Homo sapiens ITM2B, Integral membrane protein 2B (entries 1 to 204 of 613)

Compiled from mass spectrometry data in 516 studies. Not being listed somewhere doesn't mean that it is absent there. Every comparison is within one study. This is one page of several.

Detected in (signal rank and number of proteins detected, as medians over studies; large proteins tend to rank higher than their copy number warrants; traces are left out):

vitreous humor — rank 130 of 600 (2 studies, 67 to 190)
aqueous humor — rank 170 of 740 (6 studies, 64 to 340)
seminal plasma — rank 200 of 780 (1 study)
MelJuSo cells — rank 610 of 6700 (1 study)
COR-L24 cells — rank 770 of 8500 (1 study)
semen — rank 310 of 1300 (2 studies, 300 to 320)
hepatic stellate cells — rank 710 of 6400 (1 study)
Flp-In 293 cells — rank 780 of 7700 (1 study)
MFM223 and MDA-MB-231 cells — rank 770 of 6900 (1 study)
carotid atherosclerotic plaque — rank 690 of 4400 (1 study)
inner annulus fibrosus — rank 330 of 970 (1 study)
cerebrospinal fluid — rank 340 of 910 (16 studies, middle half 260 to 510)
inner limiting membrane — rank 300 of 670 (1 study)
NCI-H660 cells — rank 1200 of 9500 (1 study)
medulla-derived Silk-Ovarioids — rank 320 of 580 (1 study)
lens capsule — rank 360 of 680 (2 studies, 180 to 540)
RCC4 cells — rank 1100 of 6300 (1 study)
cortex-derived Silk-Ovarioids — rank 350 of 580 (1 study)
osteoblasts — rank 1300 of 7100 (1 study)
NP/inner annulus fibrosus — rank 480 of 990 (1 study)
epiretinal membrane — rank 520 of 1200 (1 study)
nucleus pulposus — rank 480 of 830 (1 study)
valve interstitial cells — rank 1500 of 7600 (1 study)
A549-ACE2 cells — rank 1300 of 5700 (1 study)
urine — rank 800 of 2000 (7 studies, 540 to 1800)
BT12 cells — rank 870 of 2400 (1 study)
A549-ACE2 cells (Homo sapiens with Severe acute respiratory syndrome-related coronavirus) — rank 1400 of 5700 (1 study)
sperm — rank 1200 of 3800 (4 studies, 400 to 1500)
Ewing sarcoma cells — rank 1600 of 7300 (1 study)
mitral valve — rank 1100 of 3000 (1 study)
blood plasma — rank 610 of 930 (3 studies, 25 to 670)
Huh-7 Lunet cells — rank 1100 of 2700 (1 study)
Hs 766T cells — rank 1000 of 2400 (2 studies, 720 to 1400)
A549-ACE2 cells (Homo sapiens with Severe acute respiratory syndrome coronavirus 2) — rank 1600 of 5700 (1 study)
proximal tubular epithelial cells — rank 1700 of 6400 (1 study)
cardiac fibroblasts — rank 1400 of 3900 (1 study)
CaOV3 cells — rank 1600 of 5000 (1 study)
Tig120 fibroblasts — rank 1400 of 3500 (1 study)
glioblastoma cells — rank 2000 of 7200 (3 studies, 1600 to 4700)
hematopoietic stem cells — rank 1400 of 3500 (1 study)
iPSC-derived neurons — rank 2000 of 7500 (2 studies, 1800 to 2300)
amniotic fluid cells — rank 1100 of 2200 (2 studies, 630 to 1600)
dermal fibroblasts — rank 1800 of 5700 (5 studies, 780 to 4500)
outer annulus fibrosus — rank 930 of 1500 (1 study)
Huh7 cells — rank 2100 of 7900 (6 studies, 640 to 3800)
NB4 cells — rank 1500 of 3800 (1 study)
liver endothelial cells — rank 2300 of 8400 (1 study)
organotypic epidermis — rank 2000 of 6700 (1 study)
granulosa cells — rank 1800 of 5200 (2 studies, 1600 to 2000)
bile duct — rank 1700 of 4600 (1 study)
K029A cells — rank 2000 of 6300 (1 study)
NT2-D1 cells — rank 1800 of 4800 (1 study)
intestinal epithelial cell monolayers — rank 1900 of 5500 (1 study)
U251 cells — rank 2000 of 5400 (3 studies, 760 to 4700)
neutrophils — rank 1500 of 3200 (3 studies, 1200 to 2200)
WM239A cells — rank 2300 of 7200 (1 study)
PC-3 cells — rank 2300 of 7500 (3 studies, 2300 to 4600)
liver sinusoidal endothelial cells — rank 2300 of 6800 (1 study)
head and neck squamous cell carcinoma tumor — rank 2700 of 9200 (1 study)
occipital artery — rank 1800 of 4200 (1 study)
Huh7 cells (Homo sapiens with Dengue virus) — rank 1200 of 1800 (1 study)
soleus muscle — rank 2100 of 5800 (1 study)
glomeruli — rank 1800 of 4000 (2 studies, 1000 to 2500)
microglia — rank 2400 of 7200 (1 study)
patient-derived tumoroids — rank 2300 of 6600 (1 study)
aortic valve — rank 1800 of 3800 (1 study)
BE(2)-C cells — rank 2500 of 7400 (1 study)
kidney organoids — rank 1900 of 4200 (1 study)
jejunal enterocytes — rank 2300 of 6200 (1 study)
keratinocytes — rank 2100 of 4900 (1 study)
Huh7 cells (Homo sapiens with Severe acute respiratory syndrome coronavirus 2) — rank 2600 of 7600 (1 study)
Caco-2 cells (Homo sapiens with Severe acute respiratory syndrome coronavirus 2) — rank 2500 of 7400 (1 study)
cultured adipocytes — rank 2300 of 6000 (1 study)
blood outgrowth endothelial cells — rank 2800 of 8300 (1 study)
hepatocyte spheroids — rank 1800 of 3400 (2 studies, 1200 to 2400)
iPSC-derived dopaminergic neurons — rank 2900 of 8800 (1 study)
LM2 cells — rank 2700 of 7400 (1 study)
intestinal organoid monolayers (Homo sapiens with microbial community) — rank 2500 of 6300 (1 study)
myocardium — rank 2400 of 6000 (1 study)
glomerulus — rank 1700 of 2900 (2 studies, 1100 to 2300)
pancreatic duct-like organoids — rank 2200 of 5200 (2 studies, 1400 to 3100)
cerebellum — rank 1800 of 3300 (1 study)
KGN cells — rank 2100 of 4600 (2 studies, 2000 to 2200)
kidney tubulointerstitium — rank 2600 of 6800 (1 study)
femoral artery — rank 1900 of 3600 (1 study)
bronchial epithelial cells — rank 1900 of 3700 (1 study)
N/TERT-1 keratinocytes — rank 2600 of 6900 (1 study)
cardiac endothelial cells — rank 2900 of 8400 (1 study)
white matter — rank 2700 of 6900 (1 study)
temporal artery — rank 2100 of 4200 (1 study)
RMG-1 cells — rank 1600 of 2500 (1 study)
Caco-2 cells — rank 2600 of 6300 (2 studies, 2500 to 2700)
THP-1 cells (Homo sapiens with Mycobacterium marinum) — rank 1800 of 3100 (1 study)
retinal pigment epithelium — rank 2800 of 7100 (1 study)
SU.86.86 cells — rank 2900 of 7900 (1 study)
iPSC-derived cardioids — rank 2200 of 4600 (1 study)
synovial membrane — rank 2800 of 7000 (1 study)
MDA-MB-231 cells — rank 2300 of 4900 (13 studies, middle half 1800 to 2800)
BJ fibroblasts — rank 1700 of 2500 (1 study)
SW1463 cells — rank 3100 of 8600 (1 study)
HepG2 cells — rank 2900 of 7200 (11 studies, middle half 2800 to 3500)
induced neurons — rank 2800 of 7000 (2 studies, 2200 to 3500)
293T cells — rank 2500 of 5400 (2 studies, 1100 to 3900)
ARPE-19 cells — rank 3100 of 8300 (1 study)
skin organoid epidermis — rank 2800 of 7100 (1 study)
THP-1 macrophages — rank 2500 of 5200 (4 studies, 2000 to 3200)
substantia nigra — rank 2500 of 5200 (1 study)
jejunal mucosa — rank 2800 of 6400 (1 study)
endothelial cells — rank 2300 of 4300 (1 study)
LM3 cells — rank 2500 of 5300 (1 study)
blood neutrophils — rank 2200 of 3900 (8 studies, middle half 1600 to 2600)
JSQ-3 cells — rank 2000 of 3300 (1 study)
Calu-3 cells — rank 3000 of 7400 (2 studies, 2000 to 4000)
heart — rank 2300 of 4300 (2 studies, 1700 to 2900)
jejunal enteroids — rank 2900 of 6700 (1 study)
BT-549 cells — rank 3000 of 7000 (3 studies, 1400 to 3500)
hippocampus — rank 2500 of 4800 (1 study)
paraganglioma — rank 2100 of 3500 (1 study)
cerebral cortex — rank 2700 of 5600 (3 studies, 2600 to 3200)
SaOS-2 cells — rank 3000 of 7000 (1 study)
H1944 cells — rank 1900 of 2700 (1 study)
KURAMOCHI cells — rank 2600 of 5100 (1 study)
EGI-1 cells — rank 2800 of 5800 (1 study)
endothelial colony forming cells — rank 3300 of 8300 (1 study)
gastric cancer cell lines — rank 3200 of 7500 (1 study)
CD4+ T cells — rank 3300 of 7700 (2 studies, 2300 to 4200)
lung endothelial cells — rank 3400 of 8500 (1 study)
skin — rank 2500 of 4500 (2 studies, 2200 to 2800)
thoracic aorta — rank 3100 of 6800 (1 study)
podocytes — rank 2000 of 2900 (1 study)
kidney — rank 2800 of 5400 (2 studies, 2700 to 2800)
temporal cortex — rank 2800 of 5300 (1 study)
synovial fibroblasts — rank 2900 of 6000 (1 study)
cholangiocytes — rank 3300 of 7500 (1 study)
TEX cells — rank 3100 of 6800 (1 study)
meninges — rank 2100 of 3100 (1 study)
iPSC-derived midbrain dopaminergic neurons — rank 3100 of 6800 (2 studies, 2600 to 3600)
myotubes — rank 2600 of 4800 (1 study)
GAMG cells — rank 3200 of 7000 (2 studies, 2600 to 3800)
fibroblasts — rank 2900 of 5700 (4 studies, 1200 to 4700)
anterior lens capsule — rank 2800 of 5500 (1 study)
TT cells — rank 3500 of 8100 (1 study)
kidney endothelial cells — rank 3600 of 8500 (1 study)
MRC-5 cells (Homo sapiens with Simian adenovirus Y25 with Severe acute respiratory syndrome coronavirus 2) — rank 3000 of 5900 (1 study)
DLD-1 cells — rank 3800 of 9300 (2 studies, 2100 to 5400)
SCC-25 cells — rank 2200 of 3300 (1 study)
trophectoderm-like cells — rank 3600 of 8600 (1 study)
olfactory bulb — rank 2300 of 3300 (1 study)
IMR-90 cells — rank 3400 of 7500 (1 study)
AsPC-1 cells — rank 3200 of 6700 (1 study)
1321N1 cells — rank 4100 of 11000 (1 study)
adipocytes — rank 2400 of 3700 (2 studies, 2100 to 2700)
SNU-C5 cells (Homo sapiens with Escherichia coli) — rank 3800 of 9100 (1 study)
THP-1 cells — rank 3100 of 6000 (2 studies, 2900 to 3300)
interventricular septum — rank 3000 of 5400 (1 study)
T24 cells — rank 3100 of 6100 (2 studies, 1000 to 5200)
astrocytes — rank 2800 of 4800 (2 studies, 2100 to 3500)
prostate cancer cells — rank 2700 of 4500 (2 studies, 810 to 4600)
MRC-5 cells — rank 3100 of 5900 (1 study)
articular chondrocytes — rank 3400 of 7200 (1 study)
peripheral blood mononuclear cells — rank 3300 of 6600 (1 study)
LP-1 cells — rank 3700 of 8100 (1 study)
Panc 10.05 cells — rank 3000 of 5500 (1 study)
HFFF-TERT fibroblasts (Homo sapiens with human cytomegalovirus) — rank 3100 of 5800 (1 study)
Calu-3 cells (Homo sapiens with Severe acute respiratory syndrome coronavirus 2) — rank 3500 of 7400 (4 studies, 1600 to 5000)
coronary artery endothelial cells — rank 2600 of 3900 (2 studies, 2100 to 3100)
RPE1 cells — rank 2900 of 5100 (2 studies, 2600 to 3300)
aortic endothelial cells — rank 3800 of 8600 (1 study)
LNCaP cells — rank 3900 of 8800 (1 study)
CuFi-5 cells — rank 2500 of 3700 (1 study)
iPSC-derived cardiomyocytes — rank 3300 of 6500 (3 studies, 3100 to 4800)
placenta barrier model — rank 3500 of 7000 (1 study)
SNU-C5 cells — rank 3700 of 8000 (1 study)
melanoma cells — rank 3600 of 7400 (1 study)
SUM159PT cells — rank 3100 of 5600 (1 study)
Hs 578T cells — rank 3200 of 5800 (1 study)
KYSE-270 cells — rank 3800 of 8300 (1 study)
cerebral organoids — rank 3000 of 5100 (4 studies, 1500 to 3400)
SK-OV-3 cells — rank 3000 of 4900 (2 studies, 2700 to 3200)
limbal epithelial stem cells — rank 2700 of 4100 (1 study)
Huh7 cells (Homo sapiens with SARS coronavirus) — rank 3400 of 6500 (1 study)
cardiac organoids — rank 2700 of 3900 (1 study)
iPSC-derived astrocytes — rank 3600 of 6800 (4 studies, 1900 to 4500)
MDA-MB-231-LM2 cells — rank 3200 of 5600 (1 study)
iPSC-derived macrophages — rank 3700 of 7200 (2 studies, 2600 to 4700)
A549-hACE2 cells — rank 3600 of 6700 (1 study)
brainstem — rank 2800 of 4000 (1 study)
HCT-15 cells — rank 3300 of 5900 (2 studies, 3000 to 3700)
SK-N-BE(2) cells — rank 3800 of 7600 (1 study)
iPSC-derived neuronal cells — rank 3800 of 7600 (1 study)
trophoblast stem cells — rank 2900 of 4400 (1 study)
HaCaT cells — rank 4200 of 9000 (2 studies, 3800 to 4500)
brain endothelial cells — rank 4100 of 8500 (1 study)
HT-1080 cells — rank 4100 of 8500 (2 studies, 3800 to 4400)
HEK293 cells — rank 3900 of 7700 (8 studies, middle half 2400 to 5200)
293T cells (Homo sapiens with Severe acute respiratory syndrome coronavirus 2) — rank 3900 of 7600 (1 study)
D283 Med cells — rank 4400 of 9600 (1 study)
HUVEC — rank 3900 of 7500 (4 studies, 3000 to 5100)
choroid plexus organoids — rank 3600 of 6300 (1 study)
ovarian tumor — rank 4000 of 7700 (2 studies, 3500 to 4500)
HFF-1 cells (Homo sapiens with Human betaherpesvirus 5) — rank 3200 of 5100 (1 study)
craniopharyngioma — rank 3300 of 5300 (1 study)
A673 cells — rank 3600 of 6300 (1 study)
colorectal cancer organoids — rank 3600 of 6200 (1 study)